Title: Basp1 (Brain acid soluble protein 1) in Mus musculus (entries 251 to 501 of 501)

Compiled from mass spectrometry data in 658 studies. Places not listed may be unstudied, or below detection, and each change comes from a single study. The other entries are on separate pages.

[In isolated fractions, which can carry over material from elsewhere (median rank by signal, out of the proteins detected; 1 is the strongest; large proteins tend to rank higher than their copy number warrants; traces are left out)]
brain, synaptic vesicles  rank 41 of 3100 (1 study)
hippocampus, senile plaques  rank 15 of 250 (1 study)
striatum, synaptic membranes  rank 50 of 2700 (2 studies, 20 to 79)
cerebral cortex, synaptoneurosomes  rank 73 of 5500 (2 studies, 11 to 140)
brain, mitochondria  rank 56 of 2700 (2 studies, 41 to 71)
mast cell intracellular traps, secretome  rank 25 of 440 (1 study)
brain, extracellular vesicles  rank 53 of 1700 (4 studies, 20 to 70)
hippocampus, plaque penumbra 1  rank 27 of 360 (1 study)
brain, synaptosomes  rank 61 of 1800 (1 study)
hippocampus, P2 membrane fraction  rank 84 of 2900 (1 study)
hippocampus, plaque penumbra 2  rank 34 of 440 (1 study)
MH-S cells, extracellular vesicles  rank 120 of 4300 (1 study)
cerebellum, synaptic membranes  rank 97 of 3000 (1 study)
striatum, synaptosomes  rank 120 of 4300 (2 studies, 85 to 150)
brain, myelin  rank 46 of 640 (5 studies, 39 to 120)
4T1 cells, microvesicles  rank 40 of 460 (1 study)
spinal cord, insoluble fraction  rank 120 of 3800 (1 study)
brain and spinal cord, myelin  rank 140 of 4400 (1 study)
TKE2 cells, extracellular vesicles  rank 77 of 1200 (1 study)
hippocampus, FACS-sorted mossy fiber synaptosomes  rank 110 of 2400 (1 study)
cortical neurons, axons  rank 84 of 1100 (1 study)
hippocampus, autophagic vesicles  rank 110 of 1800 (1 study)
C2C12 myotubes, culture medium  rank 94 of 1200 (1 study)
brain, mitochondrial-derived vesicles  rank 51 of 330 (1 study)
4T1 cells, extracellular vesicles  rank 110 of 1100 (1 study)
retina, membranes  rank 180 of 2600 (2 studies, 80 to 270)
lens, membranes  rank 63 of 330 (1 study)
sciatic nerve, myelin  rank 110 of 1000 (1 study)
COPI vesicles  rank 88 of 560 (1 study)
hippocampus, synaptosomes  rank 240 of 3900 (6 studies, 6 to 540)
cerebral cortex, synaptic membranes  rank 130 of 1100 (1 study)
striatum synaptosomes, synaptosomes  rank 200 of 2500 (1 study)
bone marrow-derived dendritic cells, phagosomes  rank 200 of 2300 (1 study)
embryonic fibroblasts, membranes  rank 260 of 3700 (1 study)
brain, membranes  rank 270 of 3700 (4 studies, 40 to 570)
cerebral cortex, synaptosomes  rank 360 of 6400 (2 studies, 100 to 610)
cortical cultures, culture medium  rank 230 of 2500 (1 study)
cytotoxic T cells, extracellular vesicles  rank 190 of 1500 (1 study)
J774 macrophages, light membranes  rank 280 of 3100 (1 study)
brain, synaptoneurosomes  rank 330 of 4300 (1 study)
brain, peptide fraction (molecular weight cut-off filtrate)  rank 130 of 630 (1 study)
forebrain, integral membranes  rank 230 of 1900 (1 study)
astrocytes, culture medium  rank 300 of 3400 (1 study)
C2C12 cells, nucleus  rank 420 of 5800 (1 study)
SCLC cells, extracellular vesicles  rank 260 of 2300 (1 study)
brain, amyloid plaques  rank 140 of 610 (1 study)
splenic dendritic cells, plasma membrane  rank 210 of 1400 (1 study)
testis, 80S ribosomes  rank 220 of 1400 (1 study)
pancreatic cancer cells, culture medium  rank 320 of 2800 (1 study)
4T1 cells, big extracellular vesicles  rank 160 of 620 (1 study)
cerebral cortex, cytosol  rank 610 of 8200 (1 study)
cortical cultures, culture medium (Mus musculus with Human alphaherpesvirus 1)  rank 350 of 2600 (1 study)
cerebral cortex, synaptic fraction  rank 280 of 1700 (1 study)
gonadal white adipocytes, culture medium  rank 680 of 6900 (1 study)
pancreas, soluble fraction  rank 520 of 4000 (1 study)
neocortex, polysomes  rank 370 of 2000 (1 study)
hippocampus, soluble fraction  rank 350 of 1500 (1 study)
GT1-7 cells, light organelle pellet  rank 640 of 3500 (1 study)
bone marrow, cytoplasm  rank 1000 of 8000 (1 study)
9091 pancreatic cancer cells, culture medium  rank 620 of 2700 (1 study)
embryonic fibroblasts, cytoplasm  rank 530 of 2000 (1 study)
bone marrow-derived macrophages, phagosomes  rank 550 of 2100 (1 study)
neocortex, 80S ribosomes  rank 580 of 2200 (1 study)
brain, nucleus  rank 680 of 3100 (1 study)
RAW264.7 cells, phagosomes  rank 660 of 2800 (1 study)
8661 pancreatic cancer cells, culture medium  rank 680 of 2600 (1 study)
lung, extracellular vesicles  rank 810 of 3600 (1 study)
embryonic stem cells, nuclear extract  rank 720 of 2700 (1 study)
iKras PDAC cells, OOPS organic phase  rank 720 of 2600 (1 study)
embryonic stem cells, nucleus  rank 1200 of 6700 (1 study)
retina outer nuclear layer, outer nuclear layer  rank 800 of 3200 (1 study)
bone marrow, membranes  rank 1400 of 8900 (1 study)
brain endothelial cells, extracellular vesicles  rank 1100 of 4900 (1 study)
primary myoblasts, cytoplasm  rank 970 of 3800 (1 study)
retina photoreceptor segments, photoreceptor segments  rank 870 of 3000 (1 study)
embryonic stem cells, cytosol  rank 940 of 3300 (1 study)
dermal microvascular endothelial cells, extracellular vesicles  rank 950 of 3300 (1 study)
hippocampus, cytosol  rank 1600 of 7800 (1 study)
C2C12 cells, cytoplasm  rank 1600 of 6900 (1 study)
mesothelial cells, membranes  rank 1500 of 6000 (1 study)
brain microvessels, microvascular fragments  rank 1900 of 9100 (1 study)

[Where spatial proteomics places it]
plasma membrane  cortical neurons, primary neurons, E14TG2a cells

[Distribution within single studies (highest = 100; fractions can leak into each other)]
right atrium 100, left atrium 82, right ventricle 13, left ventricle 11
mesangial cells 100
telencephalon 100, cerebellum 17, spleen 13, skeletal muscle 11, down to kidney 7
brain 100, kidney 4, liver 3
cultured microglia 100, microglia 61, BV-2 cells 33
brain 100, liver 5, kidney 5
brain 100, small intestine 4, stomach 3, subcutaneous white adipose tissue 3, down to liver 1
dorsal spinal cord 100, dorsal root ganglion 34, sciatic nerve 21, paw skin 4
septum 100, striatum 87, hippocampus 82, olfactory bulb 72, down to cerebellum 4
fractions of 4T1 cells: motile vesicles 100, small extracellular vesicles 72, large extracellular vesicles 63, 2800 g pellet 41, down to blebbisomes 31

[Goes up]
low-quality vs standard-quality feeder layer, medium at 16 h — conditioned medium of lethally irradiated mouse 3T3-J2 fibroblast feeder cells — 2x (n=3)
high-fat diet vs normal chow diet — aorta arch of adult male Ldlr-/- mice — 4.7x (n=5)
TLR9 ligand added vs none, in wild-type B cells stimulated with anti-IgM and anti-CD40 — splenic CD23+ B cells from mice, purified and stimulated in vitro — 2.7x (n=4)
TLR9 ligand added vs none, in Rock1 knockout B cells stimulated with anti-IgM and anti-CD40 — splenic CD23+ B cells from mice, purified and stimulated in vitro — 2.1x (n=4)
anti-CD40 (40 h) vs naive — B cells purified from lymph nodes of adult C57BL/6 mice — 3.3x (n=3)
anti-CD40 + IL-4 (40 h) vs naive — B cells purified from lymph nodes of adult C57BL/6 mice — 4.4x (n=3)
anti-IgM + anti-CD40 (40 h) vs naive — B cells purified from lymph nodes of adult C57BL/6 mice — 4.3x (n=3)
anti-IgM + anti-CD40 + IL-4 (40 h) vs naive — B cells purified from lymph nodes of adult C57BL/6 mice — 3.6x (n=3)
methyl beta-cyclodextrin (24 h) vs vehicle — membrane fraction of bone marrow cells from INR leukemic mice cultured ex vivo — 1.5x (n=3)
PGN4.9 nanoadjuvant vs no nanoadjuvant, in IL-4-polarised macrophages — bone marrow-derived macrophages from C57BL/6 mice differentiated in culture with M-CSF — 1.9x (n=3)
high-fat diet vs normal chow diet — interscapular brown adipose tissue of mice — 1.4x (n=4)
24 h starvation vs untreated — cultured Kras-driven mouse cancer cells (PMXS vector control line) — 1.5x (n=3)
Dot1l knockout vs wild type — mouse CD8 T cells activated and expanded in culture for 8 days — 9.4x (n=4)
SGC-0946 vs DMSO — mouse CD8 T cells activated and expanded in culture for 8 days — 7.8x (n=4)
A30P alpha-synuclein transgenic vs wild type, at 18 months of age — cerebrospinal fluid of mice — 1.6x (n=6)
neonatal vs normal-hearing adult — cochleae of male BALB/c mice vs cochleae of adult male BALB/c mice — 5.3x (n=3)
treated vs untreated — distal colon of mice — 1.7x (n=8)
CYLD-deficient vs wild-type, day 3 of reprogramming — mouse embryonic fibroblasts and early iPSC colonies during reprogramming with Yamanaka factors — 2.1x (n=3)
CYLD-deficient vs wild-type, day 4 of reprogramming — mouse embryonic fibroblasts and early iPSC colonies during reprogramming with Yamanaka factors — 2.2x (n=3)
24 h of epiblast-like cell induction vs untreated — mouse embryonic stem cells (E14TG2a) differentiated towards epiblast-like cells — 2.7x (n=4)
48 h of epiblast-like cell induction vs untreated — mouse embryonic stem cells (E14TG2a) differentiated towards epiblast-like cells — 2.8x (n=4)
72 h of epiblast-like cell induction vs untreated — mouse embryonic stem cells (E14TG2a) differentiated towards epiblast-like cells — 2.5x (n=4)
serum/LIF steady state vs 2iL ground state — mouse E14Tg2a embryonic stem cells — 9.5x (n=3)
epiblast-like stem cells (72 h) vs 2iL ground state — mouse E14Tg2a embryonic stem cells — 15x (n=3)
2iL to serum/LIF for 1 day vs 2iL — mouse E14Tg2a embryonic stem cells — 5.6x (n=3)
2iL to serum/LIF for 3 days vs 2iL — mouse E14Tg2a embryonic stem cells — 8.9x (n=3); this study has 4 more such comparisons
mTOR inhibitor (48 h) vs untreated — mouse E14 embryonic stem cells — 1.7x (n=3)
epiblast-like cells (48 h differentiation) vs naive embryonic stem cells, both wild type — epiblast-like cells differentiated for 48 h from mouse J1 embryonic stem cells vs naive mouse J1 embryonic stem cells cultured in 2i/LIF — 2.6x (n=3)
RDEB vs wild type, 3-4 weeks old — forepaws of mice — 8.7x (n=3)
LPS (6 h) vs untreated — immortalized mouse macrophages (wild type) — 3.3x (n=3)
unilateral ureteral obstruction vs sham operation — kidney of adult mice — quantified only in UUO (n=5)
liver-specific Uox knockout vs control — kidney of mice with hepatocyte-specific Uox deletion and control mice — 3x (n=6)
postnatal day 30 vs postnatal day 1, wild type — whole lenses of postnatal day 30 C57BL/6J mice vs whole lenses of postnatal day 1 C57BL/6J mice — 1.7x (n=3)
AML1-ETO-driven vs MLL-AF9-driven leukemia — leukemia stem cell-enriched GFP+Kit+ bone marrow cells from mice transplanted with LSK cells transduced with an oncogene — 12x (n=4)
CDAHFD vs regular chow — liver of mice — 1.9x (n=6)
CCl4 vs olive oil control — liver of male C57BL/6 mice — 3.2x (n=3)
hepatocyte Tsc1 knockout vs wild type — livers of adult female mice after 24 h fasting — 1.3x (n=4)
hepatocyte Tsc1 knockout with RagA GTP vs wild type — livers of adult female mice after 24 h fasting — 3.3x (n=4)
advanced NASH (fibrotic) vs normal — liver of mice — 4.1x (n=8)
high-fat diet vs regular chow diet, 6 months — liver of Ldlr-deficient mice — 4.8x (n=6)
C26 tumour-bearing cachexia vs PBS control, both vehicle-treated — liver of adult male CD2F1 mice — 3.8x (n=4)
fast food-mimicking diet vs low-fat diet, both at 22 °C for 24 weeks — liver of adult male mice — 4.2x (n=6)
Nedd4-2 conditional knockout vs control, both on vehicle food — lungs of adult mice with doxycycline-inducible Nedd4-2 deletion in lung epithelial cells and littermate controls — 2x (n=8)
bleomycin-induced fibrosis at day 28 vs healthy day 0 — lung tissue of mice — 2.3x (n=4)
bleomycin vs saline, in Vcan heterozygous mice — lung tissue of mice — 2.7x (n=3)
bleomycin (21 days) vs PBS, in wild type — lung of adult C57BL/6J mice — 1.7x (n=3)
450 mOsm/l medium vs 350 mOsm/l control, both at 37 °C — quiescent primary lung fibroblasts from mice, grown to confluence in culture — 1.7x (n=2)
poly(I:C) (10 µg/ml, 24 h) vs untrained — macrophages differentiated in culture from mouse Hoxb8 progenitors with M-CSF — 1.8x (n=4)
low arginine vs normal arginine medium, both with GCN2iB — mouse MBEC4 brain microvascular endothelial cells — 1.8x (n=3)
day 21 vs day 7 of osteogenic differentiation — matrix vesicles isolated from extracellular matrix of MC3T3-E1 mouse osteoblast cultures — 2.1x (n=3)
CpG vs mock — MutuDC dendritic cell line from mouse — 2.6x (n=3)
bafilomycin A1 vs mock — MutuDC dendritic cell line from mouse — 2.1x (n=3)
E15.5 vs E14 — neocortex lysate of CD-1 mice — 2.2x (n=3)
E17 vs E15.5 — polysome fraction from neocortex of CD-1 mice — 2.3x (n=3)
postnatal day 5 vs day 2 — oocytes isolated from mouse ovaries — 4x (n=6)
postnatal day 10 vs day 5 — oocytes isolated from mouse ovaries — 1.8x (n=6)
IFN-γ and LPS (24 h) vs untreated — mouse RAW264.7 macrophage cell line — 5.3x (n=3, technical repeats)
IFN-γ activation vs resting — phagosomes isolated from RAW264.7 mouse macrophages — 8.1x (n=3)
Pkp2 conditional knockout vs control — right ventricle of mice — 2.6x (n=5)
spared nerve injury vs sham surgery, 14 days after — sciatic nerve of 4-week-old female mice — 1.6x (n=5)
smooth muscle-specific LRP1 knockout vs wild type — superior mesenteric artery of 14-week-old mice — 9.4x (n=4)
hypoxia vs normoxia, wild type — murine T cells — 3.3x (n=4)
high-fat diet vs control diet — visceral white adipose tissue of adult male C57BL/6 mice — 2x (n=6)

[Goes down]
FOXO inhibitor vs none, both under mTOR inhibitor for 2 days — single pre-implantation mouse embryos — 1.7x (n=5)
aged vs postnatal day 25 — brain of mice — 1.5x (n=3)
insulin (10 nM, 6 h) vs untreated — conditioned serum-free medium of differentiated C2C12 myotubes — 2.4x (n=5)
CD3/CD28 activation for 24 h vs non-stimulated, empty vector — primary CD4+ T cells from mice transduced with an empty vector — 1.6x (n=4)
CD3/CD28 stimulation for 48 h vs not stimulated, Foxk1 knockout — CD8+ T cells from wild-type mice — 1.6x (n=4)
geriatric vs young, both with control GFP adenovirus — muscle stem cells from geriatric mice, cultured for 72 h vs muscle stem cells from young mice, cultured for 72 h — quantified only in young GFP (n=3)
2i + LIF medium vs serum + LIF medium — 46C mouse embryonic stem cells — 1.7x (n=2)
cyclopiazonic acid (36 h) vs untreated — cranial motor neurons induced from mouse embryonic stem cells — 1.7x (n=2)
CCDC134 knockout vs control sgRen — Hoxb8-immortalized myeloid progenitors from C57BL/6 mice differentiated into macrophages in culture — 1.6x (n=4)
differentiated enterocyte-like state (Wnt inhibition with IWP-2) vs crypt-like state (Wnt stimulation with CHIR99021) — mini-gut organoids grown from mouse Lgr5+ intestinal stem cells in Matrigel — 10x (n=3)
differentiated (Wnt inhibition, IWP-2) vs crypt-like (Wnt stimulation, CHIR99021) — mini-gut organoids grown in Matrigel from mouse Lgr5+ intestinal stem cells — 10x (n=3)
4 weeks vs 1 week of age — kidney of C57BL/6J mice — 12x (n=10)
ischemia-reperfusion injury vs sham, both on methionine-deprived diet — kidney of male mice — 2.7x (n=3)
NPLC0393 vs no NPLC0393, both with CCl4 — liver of male C57BL/6 mice — 2.1x (n=3)
4 weeks vs 1 week of age — liver of C57BL/6J mice — 2.2x (n=10)
pirfenidone vs vehicle in Nedd4-2 conditional knockout mice — lungs of adult mice with doxycycline-inducible Nedd4-2 deletion in lung epithelial cells and littermate controls — 1.6x (n=8)
32 °C vs 37 °C, both in 350 mOsm/l medium — quiescent primary lung fibroblasts from mice, grown to confluence in culture — 1.4x (n=2)
APP NL-G-F knock-in vs wild type, 12 months old — CD11b-positive microglia isolated from cerebrum of mice — 2.4x (n=3)
Mettl9 knockout vs wild type — neural stem cells differentiated in culture from mouse E14 embryonic stem cells — 2.1x (n=3)
24 h 2D culture of primary hepatocytes vs whole liver — primary hepatocytes isolated from liver of adult male C57BL/6NTac mice and 2D-cultured vs liver of adult male C57BL/6NTac mice — 12x (n=8)
DMXAA (4 h) vs DMSO — serum-free conditioned medium of mouse RAW264.7 macrophage cells — 1.8x (n=3)
zileuton vs vehicle gel, both with imiquimod — back skin of adult mice — 1.6x (n=6)
glutamatergic neuron-specific Fbxo7 knockout vs wild type — synaptic membrane fraction from striatum of mice — 1.7x (n=3)

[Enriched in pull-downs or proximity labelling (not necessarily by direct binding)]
TH-Cre;Rosa26-TurboID biotinylated-protein pull-down vs wild-type without TurboID — streptavidin pull-downs from brainstem of adult mice — 11x (n=3)
CNTNAP2 BioID pull-down vs luciferase BioID control — BioID streptavidin pull-downs from cultured mouse cortical neurons — 2.1x (n=3)
Advillin-Cre TurboID vs Cre-negative control, both given biotin water — streptavidin pull-downs from L3-L5 dorsal root ganglia of adult mice fed biotin water — quantified only in TurboID neurons (n=8)
V5-ETV1 anti-V5 pull-down vs V5 peptide-competed control — anti-V5 immunoprecipitates from mouse embryonic fibroblasts expressing V5-tagged ETV1 — 3.1x (n=2)
Zbtb2-FLAG pull-down vs untagged wild-type control pull-down — anti-FLAG pull-downs from nuclear lysates of mouse E14 embryonic stem cells grown in serum-LIF for 48 h — quantified only in Zbtb2-FLAG (n=3)
EGFP-Fis1 pull-down vs EGFP-OMP25 pull-down — anti-GFP pull-downs from mouse fibroblasts expressing EGFP-tagged bait — 7.5x (n=3)
APEX2 labeling vs APEX2-negative control — streptavidin pull-downs from medial forebrain bundle of adult mice with APEX2 expressed in dopaminergic neurons — 4.5x (n=4)
Advillin-Cre TurboID vs Cre-negative control, both given biotin water — streptavidin pull-downs from plantar paw skin of adult mice fed biotin water — quantified only in TurboID peripheral terminals (n=9)
APEX2 labeling vs APEX2-negative control — streptavidin pull-downs from striatum of adult mice with APEX2 expressed in dopaminergic neurons — 12x (n=4)
APEX2 labeling vs APEX2-negative control — streptavidin pull-downs from ventral midbrain of adult mice with APEX2 expressed in dopaminergic neurons — 9.5x (n=4)

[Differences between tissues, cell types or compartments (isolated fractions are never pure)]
MoVes vs small EVs — extracellular vesicles from mouse 4T1 breast cancer cells — 1.5x higher (n=3)
pericentric heterochromatin vs whole nuclei, brain — Mus musculus brain — quantified only in brain nuclei (n=3)
brain capillary fraction vs whole brain lysate — Mus musculus — 32x lower (n=4)
isolated brain endothelial cells vs full brain tissue — Mus musculus — 31x lower (n=4)
cerebellum vs hippocampus, males — Mus musculus synaptic membranes — 2.1x lower (n=4)
cerebellum vs frontal cortex — Mus musculus — 16x lower (n=8)
GFP-positive interneurons vs GFP-negative cells, both sham — Mus musculus — 2.7x higher (n=6)
dorsal spinal cord vs dorsal root ganglia — Mus musculus — 3x higher (n=6)
BFP-positive vs reporter-negative cells — FACS-sorted cells from mouse embryonic stem cell-derived gastruloids — 2.4x lower (n=3)
kidney vs brain — Mus musculus — 23x lower (n=2)
kidney vs brain — Mus musculus — 21x lower (n=2)
abscess vs cortex, 4 days post infection — Mus musculus — 10x higher (n=3)
left atrium vs left ventricle — heart tissue of mice — 7.3x higher (n=3)
liver vs brain — Mus musculus — 37x lower (n=2)
liver vs brain — Mus musculus — 19x lower (n=2)
mesangial cells vs endothelial cells — Mus musculus — 11x higher (n=5)
sorted mast cells vs total peritoneal exudate cells — Mus musculus — 89x higher (n=6)
preCFU-E vs preMegE, both wild type — Mus musculus — 3x lower (n=3)
right atrium vs right ventricle — heart tissue of mice — 6.6x higher (n=3)
telencephalon vs cerebellum — Mus musculus — 5.8x higher (n=4)
tendon vs central muscle — soleus muscle of mice, dissected into parts — 2.3x higher (n=4)

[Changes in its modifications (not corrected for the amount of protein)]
S128 phosphorylation (Q91XV3): HBSS starvation (1 h) vs fed DMEM, in ULK1-re-expressing cells — ULK1/ULK2 double knockout mouse embryonic fibroblasts — 1.8x higher (n=5)
S128 phosphorylation (Q91XV3): human ULK1 re-expression vs vector control, both starved in HBSS — ULK1/ULK2 double knockout mouse embryonic fibroblasts — 4.5x higher (n=5)
S131 phosphorylation (Q91XV3): TNF vs untreated, both insulin-stimulated — mouse 3T3-L1 adipocytes differentiated in culture — 2.2x higher (n=4)
S131 phosphorylation (Q91XV3): TNF vs untreated, both unstimulated — mouse 3T3-L1 adipocytes differentiated in culture — 5.1x higher (n=4)
S131 phosphorylation (Q91XV3): P301S (PS19) tauopathy model vs wild type — brain (anterior left hemisphere) of mice — 1.9x lower (n=4)
S131 phosphorylation (Q91XV3): human ULK1 re-expression vs vector control, both starved in HBSS — ULK1/ULK2 double knockout mouse embryonic fibroblasts — 5.1x higher (n=5)
S131 phosphorylation (Q91XV3): pilocarpine-induced status epilepticus vs mock treatment, both 4 h after, diazepam given to both — hippocampus of adult male C57BL/6N mice — 1.3x higher (n=4)
S131 phosphorylation (Q91XV3): 450 mOsm/l medium vs 350 mOsm/l control, both at 37 °C — quiescent primary lung fibroblasts from mice, grown to confluence in culture — 1.8x higher (n=2)
S160 phosphorylation (Q91XV3): human ULK1 re-expression vs vector control, both starved in HBSS — ULK1/ULK2 double knockout mouse embryonic fibroblasts — 3.6x higher (n=5)
S160 phosphorylation (Q91XV3): 450 mOsm/l medium vs 350 mOsm/l control, both at 37 °C — quiescent primary lung fibroblasts from mice, grown to confluence in culture — 2.8x higher (n=2)
S160 phosphorylation (Q91XV3): 32 °C vs 37 °C, both in 350 mOsm/l medium — quiescent primary lung fibroblasts from mice, grown to confluence in culture — 1.7x lower (n=2)
S169 phosphorylation (Q91XV3): 450 mOsm/l medium vs 350 mOsm/l control, both at 37 °C — quiescent primary lung fibroblasts from mice, grown to confluence in culture — 1.6x higher (n=2)
S169 phosphorylation (Q91XV3): full-length Fgfr2 overexpression vs GFP — mouse NMuMG mammary epithelial cells stably expressing the indicated construct — 1.5x higher (n=4)
S169 phosphorylation (Q91XV3): Fgfr2 lacking exon 18 overexpression vs GFP — mouse NMuMG mammary epithelial cells stably expressing the indicated construct — 2.7x higher (n=4)
S169 phosphorylation (Q91XV3): Fgfr2 lacking exon 18 vs full-length Fgfr2 — mouse NMuMG mammary epithelial cells stably expressing the indicated construct — 1.7x higher (n=4)
S172 phosphorylation (Q91XV3): TNF vs untreated, both unstimulated — mouse 3T3-L1 adipocytes differentiated in culture — 3.2x higher (n=4)
S173 phosphorylation (Q91XV3): TNF vs untreated, both insulin-stimulated — mouse 3T3-L1 adipocytes differentiated in culture — 1.9x higher (n=4)
S173 phosphorylation (Q91XV3): TNF vs untreated, both unstimulated — mouse 3T3-L1 adipocytes differentiated in culture — 3.5x higher (n=4)
S173 phosphorylation (Q91XV3): 450 mOsm/l medium vs 350 mOsm/l control, both at 37 °C — quiescent primary lung fibroblasts from mice, grown to confluence in culture — 1.3x higher (n=2)
S173 phosphorylation (Q91XV3): p38a deletion (4-hydroxytamoxifen) vs ethanol vehicle — mouse mammary tumour cells with a conditional p38a (Mapk14) allele, SILAC-labelled cultures, phosphopeptide-enriched — 1.5x higher (n=7)
S173 phosphorylation (Q91XV3): full-length Fgfr2 overexpression vs GFP — mouse NMuMG mammary epithelial cells stably expressing the indicated construct — quantified only in Fgfr2-FL (n=4)
S173 phosphorylation (Q91XV3): Fgfr2 lacking exon 18 overexpression vs GFP — mouse NMuMG mammary epithelial cells stably expressing the indicated construct — quantified only in Fgfr2-dE18 (n=4)
S192 phosphorylation (Q91XV3): 450 mOsm/l medium vs 350 mOsm/l control, both at 37 °C — quiescent primary lung fibroblasts from mice, grown to confluence in culture — 1.7x higher (n=2)
S217 phosphorylation (Q91XV3): TNF vs untreated, both insulin-stimulated — mouse 3T3-L1 adipocytes differentiated in culture — 2.3x higher (n=4)
S217 phosphorylation (Q91XV3): antimycin A vs untreated, both insulin-stimulated — mouse 3T3-L1 adipocytes differentiated in culture — 2.1x higher (n=4)
S218 phosphorylation (Q91XV3): 450 mOsm/l medium vs 350 mOsm/l control, both at 37 °C — quiescent primary lung fibroblasts from mice, grown to confluence in culture — 2x higher (n=2)
S40 phosphorylation (Q91XV3): pilocarpine-induced status epilepticus vs mock treatment, both 4 h after, diazepam given to both — hippocampus of adult male C57BL/6N mice — 3.1x higher (n=4)
S54 phosphorylation (Q91XV3): human ULK1 re-expression vs vector control, both starved in HBSS — ULK1/ULK2 double knockout mouse embryonic fibroblasts — 9.5x higher (n=5)
S54 phosphorylation (Q91XV3): pilocarpine-induced status epilepticus vs mock treatment, both 4 h after, diazepam given to both — hippocampus of adult male C57BL/6N mice — 1.7x higher (n=4)
S54 phosphorylation (Q91XV3): 450 mOsm/l medium vs 350 mOsm/l control, both at 37 °C — quiescent primary lung fibroblasts from mice, grown to confluence in culture — 2.2x higher (n=2)
S54 phosphorylation (Q91XV3): 32 °C vs 37 °C, both in 350 mOsm/l medium — quiescent primary lung fibroblasts from mice, grown to confluence in culture — 1.4x lower (n=2)
S92 phosphorylation (Q91XV3): dexamethasone vs untreated, both insulin-stimulated — mouse 3T3-L1 adipocytes differentiated in culture — 1.6x lower (n=4)
S92 phosphorylation (Q91XV3): 72 h of epiblast-like cell induction vs untreated — mouse embryonic stem cells (E14TG2a) differentiated towards epiblast-like cells — 2.5x higher (n=4)
S92 phosphorylation (Q91XV3): pilocarpine-induced status epilepticus vs mock treatment, both 4 h after, diazepam given to both — hippocampus of adult male C57BL/6N mice — 1.7x higher (n=4)
S92 phosphorylation (Q91XV3): 450 mOsm/l medium vs 350 mOsm/l control, both at 37 °C — quiescent primary lung fibroblasts from mice, grown to confluence in culture — 1.4x higher (n=2)
T31 phosphorylation (Q91XV3): HBSS starvation (1 h) vs fed DMEM, in ULK1-re-expressing cells — ULK1/ULK2 double knockout mouse embryonic fibroblasts — 1.7x higher (n=5)
T31 phosphorylation (Q91XV3): 450 mOsm/l medium vs 350 mOsm/l control, both at 37 °C — quiescent primary lung fibroblasts from mice, grown to confluence in culture — 1.5x higher (n=2)
T36 phosphorylation (Q91XV3): 450 mOsm/l medium vs 350 mOsm/l control, both at 37 °C — quiescent primary lung fibroblasts from mice, grown to confluence in culture — 1.7x higher (n=2)
T36 phosphorylation (Q91XV3): p38a deletion (4-hydroxytamoxifen) vs ethanol vehicle — mouse mammary tumour cells with a conditional p38a (Mapk14) allele, SILAC-labelled cultures, phosphopeptide-enriched — 5.5x higher (n=7)
T49 phosphorylation (Q91XV3): pilocarpine-induced status epilepticus vs mock treatment, both 4 h after, diazepam given to both — hippocampus of adult male C57BL/6N mice — 4x higher (n=4)
T55 phosphorylation (Q91XV3): pilocarpine-induced status epilepticus vs mock treatment, both 4 h after, diazepam given to both — hippocampus of adult male C57BL/6N mice — 1.7x higher (n=4)
Y12 phosphotyrosine (Q91XV3): Fgfr2 lacking exon 18 vs full-length Fgfr2 — mouse NMuMG mammary epithelial cells stably expressing the indicated construct — 3.5x higher (n=3)